GLS glutaminase in Equus caballus

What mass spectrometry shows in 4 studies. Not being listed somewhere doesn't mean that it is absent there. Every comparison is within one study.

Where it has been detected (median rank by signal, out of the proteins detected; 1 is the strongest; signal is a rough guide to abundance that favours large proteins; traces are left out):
myofibroblasts: rank 600 of 3200 (1 study)
right ventricle: rank 1500 of 4600 (1 study)
left atrium: rank 1400 of 3800 (2 studies, 1400 to 1500)
left ventricle: rank 1500 of 3600 (2 studies, 1500 to 1600)
right atrium: rank 1600 of 3900 (2 studies)
superficial digital flexor tendon: rank 1900 of 4600 (1 study)
common digital extensor tendon: rank 1800 of 3800 (1 study)
deep digital flexor tendon: rank 2100 of 3900 (1 study)